# Proteins released by perigonadal fat explants from diet-induced obese male mice (rows 1–268 of 4300)

Male C57BL/6J mice were fed a 60% fat diet for eight weeks to make them obese, then fasted for 24 hours. Their perigonadal (epididymal) fat pads were minced and cultured for six hours in serum-free medium, and the proteins released into the medium were analysed. Cells and tissue fragments were filtered out of the collected medium.

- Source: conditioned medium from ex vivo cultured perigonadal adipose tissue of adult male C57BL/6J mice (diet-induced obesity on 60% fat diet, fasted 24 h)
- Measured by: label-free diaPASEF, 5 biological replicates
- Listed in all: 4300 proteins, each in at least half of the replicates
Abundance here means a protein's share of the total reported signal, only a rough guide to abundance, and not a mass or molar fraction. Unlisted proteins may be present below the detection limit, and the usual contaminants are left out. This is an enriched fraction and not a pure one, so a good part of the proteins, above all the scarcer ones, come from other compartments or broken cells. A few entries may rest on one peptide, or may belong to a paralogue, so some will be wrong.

| rank | gene | description | amount (%) |
| --- | --- | --- | --- |
| 1 | Apoa1 | Apolipoprotein A-I | 2.3 |
| 2 | Ywhab | 14-3-3 protein beta/alpha | 1.8 |
| 3 | Vim | Vimentin | 1.6 |
| 4 | Alb | Albumin | 1.6 |
| 5 | Tf | Serotransferrin | 1.2 |
| 6 | Lgals1 | Galectin-1 | 1.1 |
| 7 | Fabp4 | Fatty acid-binding protein, adipocyte | 1.1 |
| 8 | Sncg | Gamma-synuclein | 0.91 |
| 9 | Hbb-b1 | Hemoglobin subunit beta-1 | 0.73 |
| 10 | Ca3 | Carbonic anhydrase 3 | 0.7 |
| 11 | Sod1 | Superoxide dismutase [Cu-Zn] | 0.63 |
| 12 | Prdx5 | Peroxiredoxin-5, mitochondrial | 0.62 |
| 13 | Ywhag | 14-3-3 protein gamma | 0.59 |
| 14 | Gsn | Gelsolin | 0.57 |
| 15 | Tuba1a | Tubulin alpha-1A chain | 0.53 |
| 16 | Gpd1 | Glycerol-3-phosphate dehydrogenase [NAD(+)], cytoplasmic | 0.53 |
| 17 | Serpina3m | Serine protease inhibitor A3M | 0.52 |
| 18 | Glul | Glutamine synthetase | 0.52 |
| 19 | Eef1a1 | Elongation factor 1-alpha 1 | 0.51 |
| 20 | Hba | Hemoglobin subunit alpha | 0.5 |
| 21 | Hpx | Hemopexin | 0.5 |
| 22 | Cavin1 | Caveolae-associated protein 1 | 0.49 |
| 23 | Tpi1 | Triosephosphate isomerase | 0.49 |
| 24 | Prdx6 | Peroxiredoxin-6 | 0.46 |
| 25 | Gstm1 | Glutathione S-transferase Mu 1 | 0.45 |
| 26 | Ces1d | Carboxylesterase 1D | 0.44 |
| 27 | Aldoa | Fructose-bisphosphate aldolase A | 0.44 |
| 28 | Ehd2 | EH domain-containing protein 2 | 0.43 |
| 29 | Hspa8 | Heat shock cognate 71 kDa protein | 0.43 |
| 30 | Fasn | Fatty acid synthase | 0.42 |
| 31 | Pebp1 | Phosphatidylethanolamine-binding protein 1 | 0.4 |
| 32 | Me1 | NADP-dependent malic enzyme | 0.39 |
| 33 | Tubb4b | Tubulin beta-4B chain | 0.39 |
| 34 | Dbi | Acyl-CoA-binding protein | 0.39 |
| 35 | Ahsg | Alpha-2-HS-glycoprotein | 0.39 |
| 36 | Serpina3k | Serine protease inhibitor A3K | 0.39 |
| 37 | Rdx | Radixin | 0.38 |
| 38 | Gsto1 | Glutathione S-transferase omega-1 | 0.36 |
| 39 | Ldha | L-lactate dehydrogenase A chain | 0.35 |
| 40 | Hp | Haptoglobin | 0.35 |
| 41 | Kng1 | Kininogen-1 | 0.33 |
| 42 | Serpina1a | Alpha-1-antitrypsin 1-1 | 0.31 |
| 43 | Mdh1 | Malate dehydrogenase, cytoplasmic | 0.31 |
| 44 | Txn | Thioredoxin | 0.31 |
| 45 | Idh1 | Isocitrate dehydrogenase [NADP] cytoplasmic | 0.29 |
| 46 | Eno1 | Alpha-enolase | 0.29 |
| 47 | Sod3 | Extracellular superoxide dismutase [Cu-Zn] | 0.28 |
| 48 | Ddt | D-dopachrome decarboxylase | 0.27 |
| 49 | Arhgdia | Rho GDP-dissociation inhibitor 1 | 0.27 |
| 50 | Prdx1 | Peroxiredoxin-1 | 0.27 |
| 51 | Pkm | Pyruvate kinase PKM | 0.26 |
| 52 | Gpt | Alanine aminotransferase 1 | 0.26 |
| 53 | Acta1 | Actin, alpha skeletal muscle | 0.26 |
| 54 | Gstz1 | Maleylacetoacetate isomerase | 0.26 |
| 55 | Ighm | Immunoglobulin heavy constant mu | 0.25 |
| 56 | Gstm2 | Glutathione S-transferase Mu 2 | 0.25 |
| 57 | Ces1c | Carboxylesterase 1C | 0.24 |
| 58 | Apoa4 | Apolipoprotein A-IV | 0.24 |
| 59 | Gdi2 | Rab GDP dissociation inhibitor beta | 0.24 |
| 60 | G6pdx | Glucose-6-phosphate 1-dehydrogenase X | 0.24 |
| 61 | Lcp1 | Plastin-2 | 0.23 |
| 62 | Vcp | Transitional endoplasmic reticulum ATPase | 0.23 |
| 63 | Tkt | Transketolase | 0.23 |
| 64 | Cfl1 | Cofilin-1 | 0.23 |
| 65 | Sptbn1 | Spectrin beta chain, non-erythrocytic 1 | 0.22 |
| 66 | Nme2 | Nucleoside diphosphate kinase B | 0.22 |
| 67 | Actbl2 | Beta-actin-like protein 2 | 0.22 |
| 68 | Serpina1b | Alpha-1-antitrypsin 1-2 | 0.22 |
| 69 | H4c1 | Histone H4 | 0.21 |
| 70 | Hspe1 | 10 kDa heat shock protein, mitochondrial | 0.21 |
| 71 | Serpina1d | Alpha-1-antitrypsin 1-4 | 0.21 |
| 72 | Actb | Actin, cytoplasmic 1 | 0.21 |
| 73 | Gc | Vitamin D-binding protein | 0.21 |
| 74 | Pfn1 | Profilin-1 | 0.21 |
| 75 | Actn1 | Alpha-actinin-1 | 0.21 |
| 76 | Adipoq | Adiponectin | 0.21 |
| 77 | Hnrnpa2b1 | Heterogeneous nuclear ribonucleoproteins A2/B1 | 0.21 |
| 78 | Ttr | Transthyretin | 0.2 |
| 79 | Sh3bgrl | Adapter Sh3bgrl | 0.2 |
| 80 | Hprt1 | Hypoxanthine-guanine phosphoribosyltransferase | 0.2 |
| 81 | Lgals8 | Galectin-8 | 0.2 |
| 82 | Lamc1 | Laminin subunit gamma-1 | 0.2 |
| 83 | Myo15a | Unconventional myosin-XV | 0.2 |
| 84 | Tpt1 | Translationally-controlled tumor protein | 0.2 |
| 85 | Hsp90aa1 | Heat shock protein HSP 90-alpha | 0.2 |
| 86 | Mug1 | Murinoglobulin-1 | 0.2 |
| 87 | Serpina3n | Serine protease inhibitor A3N | 0.19 |
| 88 | Vcl | Vinculin | 0.19 |
| 89 | Klkb1 | Plasma kallikrein | 0.19 |
| 90 | Tpm2 | Tropomyosin beta chain | 0.19 |
| 91 | Eef2 | Elongation factor 2 | 0.19 |
| 92 | Ywhae | 14-3-3 protein epsilon | 0.19 |
| 93 | Plin1 | Perilipin-1 | 0.19 |
| 94 | Lamb1 | Laminin subunit beta-1 | 0.19 |
| 95 | Pgam1 | Phosphoglycerate mutase 1 | 0.18 |
| 96 | C3 | Complement C3 | 0.18 |
| 97 | Ighg2b | Immunoglobulin heavy constant gamma 2B | 0.18 |
| 98 | Akr1b1 | Aldo-keto reductase family 1 member B1 | 0.18 |
| 99 | Cycs | Cytochrome c, somatic | 0.18 |
| 100 | S100a10 | Protein S100-A10 | 0.18 |
| 101 | Ppia | Peptidyl-prolyl cis-trans isomerase A | 0.18 |
| 102 | Rps27a | Ubiquitin-ribosomal protein eS31 fusion protein | 0.18 |
| 103 | Cstb | Cystatin-B | 0.18 |
| 104 | Gstm3 | Glutathione S-transferase Mu 3 | 0.17 |
| 105 | Akr1a1 | Aldo-keto reductase family 1 member A1 | 0.17 |
| 106 | Phgdh | D-3-phosphoglycerate dehydrogenase | 0.17 |
| 107 | Msn | Moesin | 0.17 |
| 108 | Ftl1 | Ferritin light chain 1 | 0.17 |
| 109 | Ywhaz | 14-3-3 protein zeta/delta | 0.17 |
| 110 | Xpo5 | Exportin-5 | 0.17 |
| 111 | Apoe | Apolipoprotein E | 0.17 |
| 112 | Psme1 | Proteasome activator complex subunit 1 | 0.17 |
| 113 | Pgm1 | Phosphoglucomutase-1 | 0.16 |
| 114 | Lum | Lumican | 0.16 |
| 115 | Pnp | Purine nucleoside phosphorylase | 0.16 |
| 116 | Selenbp1 | Methanethiol oxidase | 0.16 |
| 117 | Cavin2 | Caveolae-associated protein 2 | 0.16 |
| 118 | Cav1 | Caveolin-1 | 0.16 |
| 119 | Mcam | Cell surface glycoprotein MUC18 | 0.16 |
| 120 | H2ac11/H2ac12/H2ac13/… | Histone H2A type 1-G | 0.16 |
| 121 | Pzp | Pregnancy zone protein | 0.16 |
| 122 | Scp2 | Sterol carrier protein 2 | 0.16 |
| 123 | Sptan1 | Spectrin alpha chain, non-erythrocytic 1 | 0.16 |
| 124 | Fabp5 | Fatty acid-binding protein 5 | 0.15 |
| 125 | NaN |  | 0.15 |
| 126 | Serpinc1 | Antithrombin-III | 0.15 |
| 127 | Eif5a | Eukaryotic translation initiation factor 5A-1 | 0.15 |
| 128 | Pgk1 | Phosphoglycerate kinase 1 | 0.15 |
| 129 | Pygm | Glycogen phosphorylase, muscle form | 0.14 |
| 130 | Cap1 | Adenylyl cyclase-associated protein 1 | 0.14 |
| 131 | Sparc | SPARC | 0.14 |
| 132 | Adh1 | Alcohol dehydrogenase 1 | 0.14 |
| 133 | Lgals3 | Galectin-3 | 0.14 |
| 134 | Acly | ATP-citrate synthase | 0.14 |
| 135 | Tagln2 | Transgelin-2 | 0.14 |
| 136 | Mgll | Monoglyceride lipase | 0.14 |
| 137 | Gpi | Glucose-6-phosphate isomerase | 0.14 |
| 138 | Npc2 | NPC intracellular cholesterol transporter 2 | 0.14 |
| 139 | Calm1/Calm2/Calm3 | Calmodulin-1 | 0.14 |
| 140 | F13a1 | Coagulation factor XIII A chain | 0.14 |
| 141 | Reep5 | Receptor expression-enhancing protein 5 | 0.14 |
| 142 | Akap12 | A-kinase anchor protein 12 | 0.14 |
| 143 | Blvra | Biliverdin reductase A | 0.13 |
| 144 | Flna | Filamin-A | 0.13 |
| 145 | Taldo1 | Transaldolase | 0.13 |
| 146 | Pgd | 6-phosphogluconate dehydrogenase, decarboxylating | 0.13 |
| 147 | Clic4 | Chloride intracellular channel protein 4 | 0.13 |
| 148 | Cmpk1 | UMP-CMP kinase | 0.13 |
| 149 | Ckb | Creatine kinase B-type | 0.13 |
| 150 | Ywhaq | 14-3-3 protein theta | 0.13 |
| 151 | Actg1 | Actin, cytoplasmic 2 | 0.13 |
| 152 | Nid1 | Nidogen-1 | 0.13 |
| 153 | Ppp2r1a | Serine/threonine-protein phosphatase 2A 65 kDa regulatory subunit A alpha isoform | 0.13 |
| 154 | Rab7a | Ras-related protein Rab-7a | 0.13 |
| 155 | Gda | Guanine deaminase | 0.13 |
| 156 | Psma5 | Proteasome subunit alpha type-5 | 0.13 |
| 157 | Map4 | Microtubule-associated protein 4 | 0.13 |
| 158 | Apoh | Beta-2-glycoprotein 1 | 0.13 |
| 159 | Gapdh | Glyceraldehyde-3-phosphate dehydrogenase | 0.13 |
| 160 | Rbp4 | Retinol-binding protein 4 | 0.12 |
| 161 | Anxa2 | Annexin A2 | 0.12 |
| 162 | Aldh1l1 | Cytosolic 10-formyltetrahydrofolate dehydrogenase | 0.12 |
| 163 | Cavin3 | Caveolae-associated protein 3 | 0.12 |
| 164 | Osbp | Oxysterol-binding protein 1 | 0.12 |
| 165 | Blmh | Bleomycin hydrolase | 0.12 |
| 166 | Hsp90ab1 | Heat shock protein HSP 90-beta | 0.12 |
| 167 | B2m | Beta-2-microglobulin | 0.12 |
| 168 | Rpl12 | Large ribosomal subunit protein uL11 | 0.12 |
| 169 | Ptma | Prothymosin alpha | 0.12 |
| 170 | Csad | Cysteine sulfinic acid decarboxylase | 0.12 |
| 171 | Ppa1 | Inorganic pyrophosphatase | 0.12 |
| 172 | Rplp0 | Large ribosomal subunit protein uL10 | 0.11 |
| 173 | Pgam2 | Phosphoglycerate mutase 2 | 0.11 |
| 174 | Plin4 | Perilipin-4 | 0.11 |
| 175 | Eef1g | Elongation factor 1-gamma | 0.11 |
| 176 | Wdr1 | WD repeat-containing protein 1 | 0.11 |
| 177 | Serpina1e | Alpha-1-antitrypsin 1-5 | 0.11 |
| 178 | Lrrc59 | Leucine-rich repeat-containing protein 59 | 0.11 |
| 179 | Ube2n | Ubiquitin-conjugating enzyme E2 N | 0.11 |
| 180 | Mdh2 | Malate dehydrogenase, mitochondrial | 0.11 |
| 181 | Glo1 | Lactoylglutathione lyase | 0.11 |
| 182 | Tpm4 | Tropomyosin alpha-4 chain | 0.11 |
| 183 | Lama4 | Laminin subunit alpha-4 | 0.11 |
| 184 | Psma6 | Proteasome subunit alpha type-6 | 0.11 |
| 185 | Anp32a | Acidic leucine-rich nuclear phosphoprotein 32 family member A | 0.11 |
| 186 | Xdh | Xanthine dehydrogenase/oxidase | 0.11 |
| 187 | Rab11b | Ras-related protein Rab-11B | 0.11 |
| 188 | Bpnt1 | 3'(2'),5'-bisphosphate nucleotidase 1 | 0.11 |
| 189 | Pygb | Glycogen phosphorylase, brain form | 0.11 |
| 190 | Nme1 | Nucleoside diphosphate kinase A | 0.11 |
| 191 | Cfp | Properdin | 0.1 |
| 192 | Orm1 | Alpha-1-acid glycoprotein 1 | 0.1 |
| 193 | Prdx2 | Peroxiredoxin-2 | 0.1 |
| 194 | Glrx3 | Glutaredoxin-3 | 0.1 |
| 195 | Galm | Galactose mutarotase | 0.1 |
| 196 | Vapb | Vesicle-associated membrane protein-associated protein B | 0.1 |
| 197 | Fn1 | Fibronectin | 0.1 |
| 198 | Cyb5a | Cytochrome b5 | 0.1 |
| 199 | Vps26a | Vacuolar protein sorting-associated protein 26A | 0.1 |
| 200 | Sod2 | Superoxide dismutase [Mn], mitochondrial | 0.1 |
| 201 | Cmbl | Carboxymethylenebutenolidase homolog | 0.1 |
| 202 | Mpp1 | 55 kDa erythrocyte membrane protein | 0.1 |
| 203 | Iqgap1 | Ras GTPase-activating-like protein IQGAP1 | 0.1 |
| 204 | Clu | Clusterin | 0.1 |
| 205 | Nap1l1 | Nucleosome assembly protein 1-like 1 | 0.1 |
| 206 | Adh5 | Alcohol dehydrogenase class-3 | 0.1 |
| 207 | P4hb | Protein disulfide-isomerase | 0.099 |
| 208 | Serpinf1 | Pigment epithelium-derived factor | 0.099 |
| 209 | Capn2 | Calpain-2 catalytic subunit | 0.099 |
| 210 | Txndc17 | Thioredoxin domain-containing protein 17 | 0.098 |
| 211 | Ube2l3 | Ubiquitin-conjugating enzyme E2 L3 | 0.098 |
| 212 | Vwa5a | von Willebrand factor A domain-containing protein 5A | 0.097 |
| 213 | Ncl | Nucleolin | 0.097 |
| 214 | Cp | Ceruloplasmin | 0.096 |
| 215 | Psmb5 | Proteasome subunit beta type-5 | 0.096 |
| 216 | Rsu1 | Ras suppressor protein 1 | 0.096 |
| 217 | Pdia3 | Protein disulfide-isomerase A3 | 0.094 |
| 218 | Fetub | Fetuin-B | 0.094 |
| 219 | Blvrb | Flavin reductase (NADPH) | 0.094 |
| 220 | Ldhb | L-lactate dehydrogenase B chain | 0.094 |
| 221 | Psat1 | Phosphoserine aminotransferase | 0.093 |
| 222 | Gltp | Glycolipid transfer protein | 0.093 |
| 223 | Usp5 | Ubiquitin carboxyl-terminal hydrolase 5 | 0.093 |
| 224 | Echdc1 | Ethylmalonyl-CoA decarboxylase | 0.093 |
| 225 | Ctsb | Cathepsin B | 0.093 |
| 226 | Lama2 | Laminin subunit alpha-2 | 0.093 |
| 227 | Dhdh | Trans-1,2-dihydrobenzene-1,2-diol dehydrogenase | 0.092 |
| 228 | Vps35 | Vacuolar protein sorting-associated protein 35 | 0.092 |
| 229 | Rps12 | Small ribosomal subunit protein eS12 | 0.092 |
| 230 | Rtn4 | Reticulon-4 | 0.091 |
| 231 | Cndp2 | Cytosolic non-specific dipeptidase | 0.089 |
| 232 | Aldh1a7 | Aldehyde dehydrogenase, cytosolic 1 | 0.089 |
| 233 | Hadh | Hydroxyacyl-coenzyme A dehydrogenase, mitochondrial | 0.089 |
| 234 | Rplp2 | Large ribosomal subunit protein P2 | 0.089 |
| 235 | Cfb | Complement factor B | 0.088 |
| 236 | Prkar2b | cAMP-dependent protein kinase type II-beta regulatory subunit | 0.088 |
| 237 | Capza1 | F-actin-capping protein subunit alpha-1 | 0.088 |
| 238 | Lipe | Hormone-sensitive lipase | 0.088 |
| 239 | Ndrg2 | Protein NDRG2 | 0.088 |
| 240 | Capg | Macrophage-capping protein | 0.087 |
| 241 | Ak2 | Adenylate kinase 2, mitochondrial | 0.087 |
| 242 | Cltc | Clathrin heavy chain 1 | 0.087 |
| 243 | Eif4a1 | Eukaryotic initiation factor 4A-I | 0.087 |
| 244 | Fah | Fumarylacetoacetase | 0.086 |
| 245 | Psma1 | Proteasome subunit alpha type-1 | 0.085 |
| 246 | Actn4 | Alpha-actinin-4 | 0.085 |
| 247 | Dstn | Destrin | 0.084 |
| 248 | Eno2 | Gamma-enolase | 0.084 |
| 249 | Gstp1 | Glutathione S-transferase P 1 | 0.084 |
| 250 | Capzb | F-actin-capping protein subunit beta | 0.083 |
| 251 | Lamb2 | Laminin subunit beta-2 | 0.082 |
| 252 | Gpx3 | Glutathione peroxidase 3 | 0.082 |
| 253 | Fga | Fibrinogen alpha chain | 0.082 |
| 254 | Nid2 | Nidogen-2 | 0.082 |
| 255 | Lta4h | Leukotriene A-4 hydrolase | 0.081 |
| 256 | Fth1 | Ferritin heavy chain | 0.081 |
| 257 | Pepd | Xaa-Pro dipeptidase | 0.081 |
| 258 | Rtn3 | Reticulon-3 | 0.08 |
| 259 | Capns1 | Calpain small subunit 1 | 0.08 |
| 260 | Dld | Dihydrolipoyl dehydrogenase, mitochondrial | 0.08 |
| 261 | Serping1 | Plasma protease C1 inhibitor | 0.079 |
| 262 | Epb41l2 | Band 4.1-like protein 2 | 0.079 |
| 263 | Plg | Plasminogen | 0.079 |
| 264 | Hspa5 | Endoplasmic reticulum chaperone BiP | 0.079 |
| 265 | Clec3b | Tetranectin | 0.079 |
| 266 | Ube2k | Ubiquitin-conjugating enzyme E2 K | 0.078 |
| 267 | Tpm3 | Tropomyosin alpha-3 chain | 0.077 |
| 268 | Comt | Catechol O-methyltransferase | 0.076 |

The list mixes plasma proteins (apolipoprotein A-I, albumin, serotransferrin, hemopexin, haptoglobin, hemoglobin), which come from blood trapped in the tissue, with adipocyte proteins such as FABP4, carbonic anhydrase 3, Gpd1 and fatty acid synthase. Many abundant cytosolic proteins (14-3-3 proteins, tubulins, glycolytic enzymes, peroxiredoxins) are also present, which probably reflects release from damaged or dying cells during mincing and culture as well as true secretion. Values are each protein's share of the total measured protein intensity, not absolute amounts.